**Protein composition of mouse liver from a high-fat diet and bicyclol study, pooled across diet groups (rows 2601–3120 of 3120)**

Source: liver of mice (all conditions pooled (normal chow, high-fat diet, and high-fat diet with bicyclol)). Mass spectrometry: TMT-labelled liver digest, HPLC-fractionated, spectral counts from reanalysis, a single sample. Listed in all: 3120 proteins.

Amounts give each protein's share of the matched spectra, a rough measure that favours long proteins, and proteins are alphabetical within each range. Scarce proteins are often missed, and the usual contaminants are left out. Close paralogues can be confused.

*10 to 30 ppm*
symbol	protein name
Aamdc	Mth938 domain-containing protein
Abcd1	ATP-binding cassette sub-family D member 1
Abcf2	ATP-binding cassette sub-family F member 2
Abcg5	ATP-binding cassette sub-family G member 5
Abhd15	Protein ABHD15
Abhd6	Monoacylglycerol lipase ABHD6
Acap2	Arf-GAP with coiled-coil, ANK repeat and PH domain-containing protein 2
Actn2	Alpha-actinin-2
Afg3l1	Mitochondrial inner membrane m-AAA protease component AFG3L1
Agrn	Agrin
Ahctf1	Protein ELYS
Akap12	A-kinase anchor protein 12
Akap9	A-kinase anchor protein 9
Alg9	Alpha-1,2-mannosyltransferase ALG9
Als2	Alsin
Amy1	Alpha-amylase 1
Ank3	Ankyrin-3
Ano10	Anoctamin-10
Ap2s1	AP-2 complex subunit sigma
Arfgap1	ADP-ribosylation factor GTPase-activating protein 1
Arfgap3	ADP-ribosylation factor GTPase-activating protein 3
Arfgef1	Brefeldin A-inhibited guanine nucleotide-exchange protein 1
Arhgap5	Rho GTPase-activating protein 5
Arhgef1	Rho guanine nucleotide exchange factor 1
Arhgef5	Rho guanine nucleotide exchange factor 5
Armc6	Armadillo repeat-containing protein 6
Arrb1	Beta-arrestin-1
Arvcf	Splicing regulator ARVCF
Asrgl1	Isoaspartyl peptidase/L-asparaginase
Atg16l1	Autophagy-related protein 16-1
Atg4b	Cysteine protease ATG4B
Atg5	Autophagy protein 5
Atp2b1	Plasma membrane calcium-transporting ATPase 1
Atp2b4	Plasma membrane calcium-transporting ATPase 4
Atp6v1h	V-type proton ATPase subunit H
Atp7b	Copper-transporting ATPase 2
Atp9b	Probable phospholipid-transporting ATPase IIB
Atxn10	Ataxin-10
Atxn7l3b	Ataxin-7-like protein 3B
Aven	Cell death regulator Aven
B4galnt1	Beta-1,4 N-acetylgalactosaminyltransferase 1
Babam1	BRISC and BRCA1-A complex member 1
Bag5	BAG family molecular chaperone regulator 5
Bag6	Large proline-rich protein BAG6
Baiap2l1	BAR/IMD domain-containing adapter protein 2-like 1
Bax	Apoptosis regulator BAX
Baz1b	Tyrosine-protein kinase BAZ1B
Bcam	Basal cell adhesion molecule
Bcas3	BCAS3 microtubule associated cell migration factor
Bcr	Breakpoint cluster region protein
Bdh2	Dehydrogenase/reductase SDR family member 6
Bid	BH3-interacting domain death agonist
Birc6	Dual E2 ubiquitin-conjugating enzyme/E3 ubiquitin-protein ligase BIRC6
Bloc1s4	Biogenesis of lysosome-related organelles complex 1 subunit 4
Btd	Biotinidase
Btf3l4	Transcription factor BTF3 homolog 4
Bysl	Bystin
C2cd2l	Phospholipid transfer protein C2CD2L
C5	Complement C5
Camp	Cathelicidin antimicrobial peptide
Capg	Macrophage-capping protein
Casp3	Caspase-3
Casp6	Caspase-6
Casp7	Caspase-7
Cbx5	Chromobox protein homolog 5
Ccdc9	Coiled-coil domain-containing protein 9
Ccdc91	Coiled-coil domain-containing protein 91
Cd163	Scavenger receptor cysteine-rich type 1 protein M130
Cd1d1	Antigen-presenting glycoprotein CD1d1
Cdc42ep4	Cdc42 effector protein 4
Cdk18	Cyclin-dependent kinase 18
Cdk5	Cyclin-dependent kinase 5
Cdk6	Cyclin-dependent kinase 6
Cdkn1b	Cyclin-dependent kinase inhibitor 1B
Cdkn2aip	CDKN2A-interacting protein
Cebpb	CCAAT/enhancer-binding protein beta
Celf1	CUGBP Elav-like family member 1
Cers2	Ceramide synthase 2
Chid1	Chitinase domain-containing protein 1
Chm	Rab proteins geranylgeranyltransferase component A 1
Chmp1a	Charged multivesicular body protein 1a
Ciao1	Probable cytosolic iron-sulfur protein assembly protein CIAO1
Ciapin1	Anamorsin
Clcn7	H(+)/Cl(-) exchange transporter 7
Clec3b	Tetranectin
Clec4g	C-type lectin domain family 4 member G
Cnot1	CCR4-NOT transcription complex subunit 1
Cog3	Conserved oligomeric Golgi complex subunit 3
Col3a1	Collagen alpha-1(III) chain
Commd9	COMM domain-containing protein 9
Cox18	Cytochrome c oxidase assembly protein COX18, mitochondrial
Cpb2	Carboxypeptidase B2
Cpn1	Carboxypeptidase N catalytic chain
Cpn2	Carboxypeptidase N subunit 2
Cpne2	Copine-2
Cpsf1	Cleavage and polyadenylation specificity factor subunit 1
Crat	Carnitine O-acetyltransferase
Creb1	Cyclic AMP-responsive element-binding protein 1
Crlf3	Cytokine receptor-like factor 3
Ctcf	Transcriptional repressor CTCF
Ctdsp1	Carboxy-terminal domain RNA polymerase II polypeptide A small phosphatase 1
Ctif	CBP80/20-dependent translation initiation factor
Ctps1	CTP synthase 1
Cul4b	Cullin-4B
Cutc	Copper homeostasis protein cutC homolog
Cwc15	Spliceosome-associated protein CWC15 homolog
Cwf19l1	CWF19-like protein 1
Cyba	Cytochrome b-245 light chain
Cyfip2	Cytoplasmic FMR1-interacting protein 2
Cyp2b9	Cytochrome P450 2B9
Cyp4a12b	Cytochrome P450 4A12B
Cyp4a14	Cytochrome P450 4A14
Cyrib	CYFIP-related Rac1 interactor B
Dctpp1	dCTP pyrophosphatase 1
Ddx42	ATP-dependent RNA helicase DDX42
Dennd4c	DENN domain-containing protein 4C
Dhodh	Dihydroorotate dehydrogenase (quinone), mitochondrial
Diaph2	Protein diaphanous homolog 2
Dis3l2	DIS3-like exonuclease 2
Dnajc8	DnaJ homolog subfamily C member 8
Dnph1	5-hydroxymethyl-dUMP N-hydrolase
Dock1	Dedicator of cytokinesis protein 1
Dpp9	Dipeptidyl peptidase 9
Dpy19l1	Protein C-mannosyl-transferase DPY19L1
Drg2	Developmentally-regulated GTP-binding protein 2
Dtymk	Thymidylate kinase
Dysf	Dysferlin
Ears2	Nondiscriminating glutamyl-tRNA synthetase EARS2, mitochondrial
Edc4	Enhancer of mRNA-decapping protein 4
Efr3a	Protein EFR3 homolog A
Eif2d	Eukaryotic translation initiation factor 2D
Elmo1	Engulfment and cell motility protein 1
Elmo3	Engulfment and cell motility protein 3
Enpp1	Ectonucleotide pyrophosphatase/phosphodiesterase family member 1
Epm2aip1	EPM2A-interacting protein 1
Ergic3	Endoplasmic reticulum-Golgi intermediate compartment protein 3
Evl	Ena/VASP-like protein
Exoc7	Exocyst complex component 7
Exoc8	Exocyst complex component 8
F5	Coagulation factor V
Fam3c	Protein FAM3C
Fam91a1	Protein FAM91A1
Fbln1	Fibulin-1
Fbn1	Fibrillin-1
Fbxo22	F-box only protein 22
Fcgr2	Low affinity immunoglobulin gamma Fc region receptor II
Fermt3	Fermitin family homolog 3
Fgl1	Fibrinogen-like protein 1
Fip1l1	Pre-mRNA 3'-end-processing factor FIP1
Fxr2	RNA-binding protein FXR2
Gale	UDP-glucose 4-epimerase
Gapvd1	GTPase-activating protein and VPS9 domain-containing protein 1
Gar1	H/ACA ribonucleoprotein complex subunit 1
Gas2	Growth arrest-specific protein 2
Gatm	Glycine amidinotransferase, mitochondrial
Gba1	Lysosomal acid glucosylceramidase
Gcc1	GRIP and coiled-coil domain-containing protein 1
Gdpgp1	GDP-D-glucose phosphorylase 1
Gfap	Glial fibrillary acidic protein
Ghdc	GH3 domain-containing protein
Gmpr2	GMP reductase 2
Gnl1	Guanine nucleotide-binding protein-like 1
Golga3	Golgin subfamily A member 3
Gon7	EKC/KEOPS complex subunit GON7
Gpat4	Glycerol-3-phosphate acyltransferase 4
Grsf1	G-rich sequence factor 1
Gsk3a	Glycogen synthase kinase-3 alpha
Gusb	Beta-glucuronidase
Gyg1	Glycogenin-1
H2-Ab1	H-2 class II histocompatibility antigen, A-Q beta chain
H2-Q10	H-2 class I histocompatibility antigen, Q10 alpha chain
Hars2	Histidine--tRNA ligase, mitochondrial
Hdac1	Histone deacetylase 1
Hdgfl2	Hepatoma-derived growth factor-related protein 2
Hdhd2	Haloacid dehalogenase-like hydrolase domain-containing protein 2
Helb	DNA helicase B
Herc4	Probable E3 ubiquitin-protein ligase HERC4
Hexa	Beta-hexosaminidase subunit alpha
Hexim1	Protein HEXIM1
Hint3	Adenosine 5'-monophosphoramidase HINT3
Hmgn2	Non-histone chromosomal protein HMG-17
Hnf4a	Hepatocyte nuclear factor 4-alpha
Hook1	Protein Hook homolog 1
Hook2	Protein Hook homolog 2
Hras	GTPase HRas
Hspa13	Heat shock 70 kDa protein 13
Hspa14	Heat shock 70 kDa protein 14
Hspa2	Heat shock-related 70 kDa protein 2
Htra2	Serine protease HTRA2, mitochondrial
Idnk	Probable gluconokinase
Ifih1	Interferon-induced helicase C domain-containing protein 1
Ifit3	Interferon-induced protein with tetratricopeptide repeats 3
Igfbp7	Insulin-like growth factor-binding protein 7
Ighg2a	Immunoglobulin heavy constant gamma 2A
Il1rap	Interleukin-1 receptor accessory protein
Immp2l	Mitochondrial inner membrane protease subunit 2
Inppl1	Phosphatidylinositol 3,4,5-trisphosphate 5-phosphatase 2
Ints3	Integrator complex subunit 3
Ipo7	Importin-7
Iqsec1	IQ motif and SEC7 domain-containing protein 1
Irak4	Interleukin-1 receptor-associated kinase 4
Irf6	Interferon regulatory factor 6
Itgb3	Integrin beta-3
Itih3	Inter-alpha-trypsin inhibitor heavy chain H3
Itprid2	Protein ITPRID2
Iws1	Protein IWS1 homolog
Jchain	Immunoglobulin J chain
Kank2	KN motif and ankyrin repeat domain-containing protein 2
Kif13a	Kinesin-like protein KIF13A
Kif1c	Kinesin-like protein KIF1C
Kif3a	Kinesin-like protein KIF3A
Kif3b	Kinesin-like protein KIF3B
Klhdc7a	Kelch domain-containing protein 7A
Kpna6	Importin subunit alpha-7
Krt7	Keratin, type II cytoskeletal 7
Lamtor1	Ragulator complex protein LAMTOR1
Larp7	La-related protein 7
Lclat1	Lysocardiolipin acyltransferase 1
Lemd2	LEM domain-containing protein 2
Lhpp	Phospholysine phosphohistidine inorganic pyrophosphate phosphatase
Lin7a	Protein lin-7 homolog A
Llgl2	LLGL scribble cell polarity complex component 2
Lpcat3	Lysophospholipid acyltransferase 5
Lsg1	Large subunit GTPase 1 homolog
Lsm2	U6 snRNA-associated Sm-like protein LSm2
Lsm8	U6 snRNA-associated Sm-like protein LSm8
Lyar	Cell growth-regulating nucleolar protein
Lztfl1	Leucine zipper transcription factor-like protein 1
Maip1	m-AAA protease-interacting protein 1, mitochondrial
Manba	Beta-mannosidase
Map7	Ensconsin
Mapda	N6-Methyl-AMP deaminase
Mapkapk2	MAP kinase-activated protein kinase 2
Mapt	Microtubule-associated protein tau
Masp1	Mannan-binding lectin serine protease 1
Mat2b	Methionine adenosyltransferase 2 subunit beta
Mb	Myoglobin
Mecp2	Methyl-CpG-binding protein 2
Mettl13	eEF1A lysine and N-terminal methyltransferase
Mfap1b	Microfibrillar-associated protein 1B
Mff	Mitochondrial fission factor
Mgat1	Alpha-1,3-mannosyl-glycoprotein 2-beta-N-acetylglucosaminyltransferase
Mgat2	Alpha-1,6-mannosyl-glycoprotein 2-beta-N-acetylglucosaminyltransferase
Miga2	Mitoguardin 2
Mlx	Max-like protein X
Mob1b	MOB kinase activator 1B
Mob2	MOB kinase activator 2
Mob4	MOB-like protein phocein
Mog	Myelin-oligodendrocyte glycoprotein
Mrpl13	Large ribosomal subunit protein uL13m
Mrpl14	Large ribosomal subunit protein uL14m
Mrpl15	Large ribosomal subunit protein uL15m
Mrpl21	Large ribosomal subunit protein bL21m
Mrpl30	Large ribosomal subunit protein uL30m
Mrpl4	Large ribosomal subunit protein uL4m
Mrpl40	Large ribosomal subunit protein mL40
Mrpl50	Large ribosomal subunit protein mL50
Mrpl53	Large ribosomal subunit protein mL53
Mrps27	Small ribosomal subunit protein mS27
Mtmr9	Myotubularin-related protein 9
Myl1	Myosin light chain 1/3, skeletal muscle isoform
Myo1e	Unconventional myosin-Ie
Nadsyn1	Glutamine-dependent NAD(+) synthetase
Nagk	N-acetyl-D-glucosamine kinase
Nars2	Asparaginyl-tRNA synthetase
Nbn	Nibrin
Nckap1	Nck-associated protein 1
Ndrg1	Protein NDRG1
Ndufaf1	Complex I intermediate-associated protein 30, mitochondrial
Ndufaf3	NADH dehydrogenase [ubiquinone] 1 alpha subcomplex assembly factor 3
Necap1	Adaptin ear-binding coat-associated protein 1
Nek9	Serine/threonine-protein kinase Nek9
Nfx1	Transcriptional repressor NF-X1
Nid1	Nidogen-1
Nid2	Nidogen-2
Nmnat3	Nicotinamide/nicotinic acid mononucleotide adenylyltransferase 3
Nostrin	Nostrin
Nsdhl	Sterol-4-alpha-carboxylate 3-dehydrogenase, decarboxylating
Nubp1	Cytosolic Fe-S cluster assembly factor NUBP1
Nudcd2	NudC domain-containing protein 2
Nudt16	U8 snoRNA-decapping enzyme
Nudt21	Cleavage and polyadenylation specificity factor subunit 5
Nudt3	Diphosphoinositol polyphosphate phosphohydrolase 1
Nudt4	Diphosphoinositol polyphosphate phosphohydrolase 2
Nudt5	ADP-sugar pyrophosphatase
Nup50	Nuclear pore complex protein Nup50
Nup58	Nucleoporin p58/p45
Nup85	Nuclear pore complex protein Nup85
Nxf1	Nuclear RNA export factor 1
Oga	Protein O-GlcNAcase
Osbpl1a	Oxysterol-binding protein-related protein 1
Osbpl8	Oxysterol-binding protein-related protein 8
Ostf1	Osteoclast-stimulating factor 1
Otulin	Ubiquitin thioesterase otulin
Oxct1	Succinyl-CoA:3-ketoacid coenzyme A transferase 1, mitochondrial
P01631	Ig kappa chain V-II region 26-10
P01878	Ig alpha chain C region
Pabpn1	Polyadenylate-binding protein 2
Parn	Poly(A)-specific ribonuclease PARN
Parp1	Poly [ADP-ribose] polymerase 1
Parp10	Protein mono-ADP-ribosyltransferase PARP10
Parp14	Protein mono-ADP-ribosyltransferase PARP14
Pcmt1	Protein-L-isoaspartate(D-aspartate) O-methyltransferase
Pcmtd1	Protein-L-isoaspartate O-methyltransferase domain-containing protein 1
Pcna	Proliferating cell nuclear antigen
Pcnp	PEST proteolytic signal-containing nuclear protein
Pde2a	cGMP-dependent 3',5'-cyclic phosphodiesterase
Pde4dip	Myomegalin
Pdk1	[Pyruvate dehydrogenase (acetyl-transferring)] kinase isozyme 1, mitochondrial
Pds5b	Sister chromatid cohesion protein PDS5 homolog B
Pdzd11	PDZ domain-containing protein 11
Pecam1	Platelet endothelial cell adhesion molecule
Pef1	Peflin
Pes1	Pescadillo homolog
Pfdn1	Prefoldin subunit 1
Pfdn2	Prefoldin subunit 2
Phactr4	Phosphatase and actin regulator 4
Phka2	Phosphorylase b kinase regulatory subunit alpha, liver isoform
Phkb	Phosphorylase b kinase regulatory subunit beta
Pi4k2a	Phosphatidylinositol 4-kinase type 2-alpha
Pi4ka	Phosphatidylinositol 4-kinase alpha
Pid1	PTB-containing, cubilin and LRP1-interacting protein
Pik3c2a	Phosphatidylinositol 4-phosphate 3-kinase C2 domain-containing subunit alpha
Pik3r1	Phosphatidylinositol 3-kinase regulatory subunit alpha
Pik3r4	Phosphoinositide 3-kinase regulatory subunit 4
Pin4	Peptidyl-prolyl cis-trans isomerase NIMA-interacting 4
Pip4k2a	Phosphatidylinositol 5-phosphate 4-kinase type-2 alpha
Pir	Pirin
Pkp4	Plakophilin-4
Plcb1	1-phosphatidylinositol 4,5-bisphosphate phosphodiesterase beta-1
Plcg1	1-phosphatidylinositol 4,5-bisphosphate phosphodiesterase gamma-1
Plekha7	Pleckstrin homology domain-containing family A member 7
Plod3	Multifunctional procollagen lysine hydroxylase and glycosyltransferase LH3
Pls1	Plastin-1
Plvap	Plasmalemma vesicle-associated protein
Pnkp	Bifunctional polynucleotide phosphatase/kinase
Pnpla7	Patatin-like phospholipase domain-containing protein 7
Polb	DNA polymerase beta
Polr2d	DNA-directed RNA polymerase II subunit RPB4
Ppig	Peptidyl-prolyl cis-trans isomerase G
Ppil4	Peptidyl-prolyl cis-trans isomerase-like 4
Ppme1	Protein phosphatase methylesterase 1
Ppp1r12c	Protein phosphatase 1 regulatory subunit 12C
Ppp1r21	Protein phosphatase 1 regulatory subunit 21
Ppp2r2d	Serine/threonine-protein phosphatase 2A 55 kDa regulatory subunit B delta isoform
Ppp4r1	Serine/threonine-protein phosphatase 4 regulatory subunit 1
Ppp4r2	Serine/threonine-protein phosphatase 4 regulatory subunit 2
Prkaa1	5'-AMP-activated protein kinase catalytic subunit alpha-1
Prkaa2	5'-AMP-activated protein kinase catalytic subunit alpha-2
Prkra	Interferon-inducible double-stranded RNA-dependent protein kinase activator A
Prpsap2	Phosphoribosyl pyrophosphate synthase-associated protein 2
Psmd8	26S proteasome non-ATPase regulatory subunit 8
Psme4	Proteasome activator complex subunit 4
Pspc1	Paraspeckle component 1
Ptbp2	Polypyrimidine tract-binding protein 2
Q6PIU9	Uncharacterized protein FLJ45252 homolog
Q91Z58	Uncharacterized protein C6orf132 homolog
Q9CRC3	UPF0235 protein C15orf40 homolog
Q9CYS6	Uncharacterized protein C2orf72 homolog
Qki	KH domain-containing RNA-binding protein QKI
Rad21	Double-strand-break repair protein rad21 homolog
Raf1	RAF proto-oncogene serine/threonine-protein kinase
Ramac	RNA guanine-N7 methyltransferase activating subunit
Ranbp10	Ran-binding protein 10
Rars2	Probable arginine--tRNA ligase, mitochondrial
Rbbp7	Histone-binding protein RBBP7
Rbm15	RNA-binding protein 15
Rbm26	RNA-binding protein 26
Rbm3	RNA-binding protein 3
Rbm8a	RNA-binding protein 8A
Rbms1	RNA-binding motif, single-stranded-interacting protein 1
Rbpms2	RNA-binding protein with multiple splicing 2
Rcc2	Protein RCC2
Reep3	Receptor expression-enhancing protein 3
Relch	RAB11-binding protein RELCH
Rer1	Protein RER1
Ripk1	Receptor-interacting serine/threonine-protein kinase 1
Rmnd1	Required for meiotic nuclear division protein 1 homolog
Rnf123	E3 ubiquitin-protein ligase RNF123
Rnf14	E3 ubiquitin-protein ligase RNF14
Rnf2	E3 ubiquitin-protein ligase RING2
Rnf40	E3 ubiquitin-protein ligase BRE1B
Rnmt	mRNA cap guanine-N(7) methyltransferase
Rpap3	RNA polymerase II-associated protein 3
Rrp12	RRP12-like protein
Rtn3	Reticulon-3
Rxra	Retinoic acid receptor RXR-alpha
S100a10	Protein S100-A10
Saa1	Serum amyloid A-1 protein
Sae1	SUMO-activating enzyme subunit 1
Samm50	Sorting and assembly machinery component 50 homolog
Sart3	Spliceosome associated factor 3, U4/U6 recycling protein
Scyl2	SCY1-like protein 2
Sdc4	Syndecan-4
Sdf2	Stromal cell-derived factor 2
Sdf4	45 kDa calcium-binding protein
Sec16b	Protein transport protein Sec16B
Sel1l	Protein sel-1 homolog 1
Selenop	Selenoprotein P
Septin10	Septin-10
Serpina10	Protein Z-dependent protease inhibitor
Serpinf1	Pigment epithelium-derived factor
Serping1	Plasma protease C1 inhibitor
Sf3b5	Splicing factor 3B subunit 5
Sfr1	Swi5-dependent recombination DNA repair protein 1 homolog
Sfxn2	Sideroflexin-2
Sfxn3	Sideroflexin-3
Sh3bgrl3	SH3 domain-binding glutamic acid-rich-like protein 3
Sigirr	Single Ig IL-1-related receptor
Slc12a7	Solute carrier family 12 member 7
Slc25a16	Solute carrier family 25 member 16
Slc25a25	Mitochondrial adenyl nucleotide antiporter SLC25A25
Slc30a1	Proton-coupled zinc antiporter SLC30A1
Slc39a7	Zinc transporter SLC39A7
Slc3a2	Amino acid transporter heavy chain SLC3A2
Slco1a4	Solute carrier organic anion transporter family member 1A4
Slirp	SRA stem-loop-interacting RNA-binding protein, mitochondrial
Sltm	SAFB-like transcription modulator
Smap	Small acidic protein
Smarca2	SWI/SNF-related matrix-associated actin-dependent regulator of chromatin subfamily A member 2
Smarcc2	SWI/SNF complex subunit SMARCC2
Smpd2	Sphingomyelin phosphodiesterase 2
Snap29	Synaptosomal-associated protein 29
Snrpa	U1 small nuclear ribonucleoprotein A
Snrpb2	U2 small nuclear ribonucleoprotein B''
Snrpn	Small nuclear ribonucleoprotein-associated protein N
Snw1	SNW domain-containing protein 1
Snx12	Sorting nexin-12
Snx15	Sorting nexin-15
Snx9	Sorting nexin-9
Spart	Spartin
Spg7	Mitochondrial inner membrane m-AAA protease component paraplegin
Spryd7	SPRY domain-containing protein 7
Sptlc1	Serine palmitoyltransferase 1
St3gal3	CMP-N-acetylneuraminate-beta-1,4-galactoside alpha-2,3-sialyltransferase
St3gal5	Lactosylceramide alpha-2,3-sialyltransferase
St6gal1	Beta-galactoside alpha-2,6-sialyltransferase 1
Stab2	Stabilin-2
Stam2	Signal transducing adapter molecule 2
Stambp	STAM-binding protein
Steap3	Metalloreductase STEAP3
Steep1	STING ER exit protein
Stim2	Stromal interaction molecule 2
Stk25	Serine/threonine-protein kinase 25
Stmn1	Stathmin
Stx17	Syntaxin-17
Sult1c2	Sulfotransferase 1C2
Sumf1	Formylglycine-generating enzyme
Surf6	Surfeit locus protein 6
Tap2	Antigen peptide transporter 2
Tatdn1	Deoxyribonuclease TATDN1
Tbcc	Tubulin-specific chaperone C
Tbce	Tubulin-specific chaperone E
Tbrg4	FAST kinase domain-containing protein 4
Tfip11	Tuftelin-interacting protein 11
Tfrc	Transferrin receptor protein 1
Thbs1	Thrombospondin-1
Thoc2	THO complex subunit 2
Thoc5	THO complex subunit 5 homolog
Thyn1	Thymocyte nuclear protein 1
Timm17b	Mitochondrial import inner membrane translocase subunit Tim17-B
Timmdc1	Complex I assembly factor TIMMDC1, mitochondrial
Tiprl	TIP41-like protein
Tm9sf3	Transmembrane 9 superfamily member 3
Tmcc1	Transmembrane and coiled-coil domains protein 1
Tmed4	Transmembrane emp24 domain-containing protein 4
Tmem43	Transmembrane protein 43
Tmprss6	Transmembrane protease serine 6
Tnnc2	Troponin C, skeletal muscle
Tnpo3	Transportin-3
Tnrc6b	Trinucleotide repeat-containing gene 6B protein
Tomm40	Mitochondrial import receptor subunit TOM40 homolog
Tor1aip2	Torsin-1A-interacting protein 2
Trappc11	Trafficking protein particle complex subunit 11
Trappc3	Trafficking protein particle complex subunit 3
Triap1	TP53-regulated inhibitor of apoptosis 1
Triobp	TRIO and F-actin-binding protein
Trmt10c	tRNA methyltransferase 10 homolog C
Tsc2	Tuberin
Tut4	Terminal uridylyltransferase 4
U2af1	Splicing factor U2AF 35 kDa subunit
Uap1l1	UDP-N-acetylhexosamine pyrophosphorylase-like protein 1
Uba2	SUMO-activating enzyme subunit 2
Uba5	Ubiquitin-like modifier-activating enzyme 5
Uba6	Ubiquitin-like modifier-activating enzyme 6
Ube2l6	Ubiquitin/ISG15-conjugating enzyme E2 L6
Ube2o	(E3-independent) E2 ubiquitin-conjugating enzyme UBE2O
Ubl4a	Ubiquitin-like protein 4A
Ubr2	E3 ubiquitin-protein ligase UBR2
Ubtf	Nucleolar transcription factor 1
Unc45a	Protein unc-45 homolog A
Uri1	Unconventional prefoldin RPB5 interactor
Usp24	Ubiquitin carboxyl-terminal hydrolase 24
Usp39	Ubiquitin carboxyl-terminal hydrolase 39
Vamp3	Vesicle-associated membrane protein 3
Vbp1	Prefoldin subunit 3
Vcam1	Vascular cell adhesion protein 1
Vma22	Vacuolar ATPase assembly protein VMA22
Vps11	Vacuolar protein sorting-associated protein 11 homolog
Vps16	Vacuolar protein sorting-associated protein 16 homolog
Vps18	Vacuolar protein sorting-associated protein 18 homolog
Vps25	Vacuolar protein-sorting-associated protein 25
Vps26c	Vacuolar protein sorting-associated protein 26C
Vps45	Vacuolar protein sorting-associated protein 45
Vti1a	Vesicle transport through interaction with t-SNAREs homolog 1A
Washc1	WASH complex subunit 1
Washc4	WASH complex subunit 4
Wdr12	Ribosome biogenesis protein WDR12
Wdr26	WD repeat-containing protein 26
Wdr48	WD repeat-containing protein 48
Wdtc1	WD and tetratricopeptide repeats protein 1
Wnk1	Serine/threonine-protein kinase WNK1
Xab2	Pre-mRNA-splicing factor SYF1
Xpnpep3	Xaa-Pro aminopeptidase 3
Yes1	Tyrosine-protein kinase Yes
Yipf5	Protein YIPF5
Yipf6	Protein YIPF6
Zfr	Zinc finger RNA-binding protein
Zhx3	Zinc fingers and homeoboxes protein 3
Znf326	DBIRD complex subunit ZNF326